== Ccdc77, Coiled-coil domain-containing protein 77 in Mus musculus ==

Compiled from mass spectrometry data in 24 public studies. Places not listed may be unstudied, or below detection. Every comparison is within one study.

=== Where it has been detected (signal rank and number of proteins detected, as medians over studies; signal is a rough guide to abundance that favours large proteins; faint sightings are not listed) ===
• E0771 cells | #2200 of 6000 (1 study)
• round spermatids | #2400 of 7000 (1 study)
• pluripotent stem cells | #2900 of 7000 (1 study)
• spinal cord stem cell cultures | #3300 of 7700 (1 study)
• pelvis | #3400 of 6100 (1 study)
• spermatogonia | #3900 of 7300 (1 study)
• femur | #3700 of 6200 (1 study)
• forearm bone | #3800 of 6400 (1 study)
• spermatocytes | #4300 of 7000 (1 study)
• embryonic stem cells | #4500 of 7200 (3 studies, 2700 to 5200)
• testis | #5300 of 8400 (3 studies, 3500 to 6100)
• ML-1 cells | #4900 of 7100 (1 study)
• Hepa 1-6 cells | #5200 of 7800 (1 study)

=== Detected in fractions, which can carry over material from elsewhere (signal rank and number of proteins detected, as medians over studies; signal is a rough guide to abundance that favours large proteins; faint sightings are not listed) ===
• B16-F10 cells, protein aggregates | #290 of 1400 (1 study)
• pluripotent stem cells, chromatin | #1100 of 5600 (1 study)

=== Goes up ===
• 72 h of epiblast-like cell induction vs untreated [mouse embryonic stem cells (E14TG2a) differentiated towards epiblast-like cells]: 1.8-fold (n=4)
• early pachytene vs zygotene spermatocytes [sorted male germ cells from mouse testis]: 2.2-fold (n=3)

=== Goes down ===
• anti-CD40 (40 h) vs naive [B cells purified from lymph nodes of adult C57BL/6 mice]: 4.3-fold (n=3)
• CD3/CD28 activation for 48 h vs non-stimulated, empty vector [primary CD4+ T cells from mice transduced with an empty vector]: 1.5-fold (n=4)
• wild-type C. rodentium-attached cells (6 dpi) vs uninfected [EpCAM+ colonic epithelial cells sorted from distal colon of C57BL/6 mice]: 1.4-fold (n=3)
• C. rodentium-attached vs non-attached cells, wild-type infection at 6 dpi [EpCAM+ colonic epithelial cells sorted from distal colon of C57BL/6 mice]: 1.8-fold (n=3)
• serum/LIF steady state vs 2iL ground state [mouse E14Tg2a embryonic stem cells]: quantified only in 2iL ground state (n=3)
• epiblast-like stem cells (72 h) vs 2iL ground state [mouse E14Tg2a embryonic stem cells]: quantified only in 2iL ground state (n=3)
• 2iL to serum/LIF for 3 days vs 2iL [mouse E14Tg2a embryonic stem cells]: quantified only in 2iL ground state (n=3)
• dTAG-V1 (24 h) vs DMSO [ZFP143-FKBP knock-in E14 mouse embryonic stem cells]: 1.9-fold (n=4)
• 50 nM rapamycin (40 h) vs DMSO in Ctu1 knockout cells [mouse EPP2 pancreatic cancer cells with doxycycline-induced Cas9]: 1.6-fold (n=5)
• 6-AN/Cys@ZIF-8 (24 h) vs untreated [mouse Hepa1-6 hepatoma cells]: 1.9-fold (n=4)
• old (24 months) vs young (3 months) [whole lung of C57BL/6 mice]: quantified only in young (n=4)
• round spermatids vs late diplotene spermatocytes [sorted male germ cells from mouse testis]: 2-fold (n=3)
• NHWD870 (4 mg/kg, 3 weeks) vs untreated [testis of six-week-old male C57 mice]: 1.4-fold (n=3)

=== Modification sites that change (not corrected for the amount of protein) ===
• S38 phosphorylation (Q9CZH8): cisplatin (5 µM, 4 h) vs untreated [mouse embryonic stem cells grown in SILAC medium]: 4.1-fold higher (n=6)
• T4 phosphorylation (Q9CZH8): cisplatin (5 µM, 4 h) vs untreated [mouse embryonic stem cells grown in SILAC medium]: 2.2-fold lower (n=6)
• T4 phosphorylation (Q9CZH8): etoposide (0.5 µM, 4 h) vs untreated [mouse embryonic stem cells grown in SILAC medium]: 2-fold lower (n=2)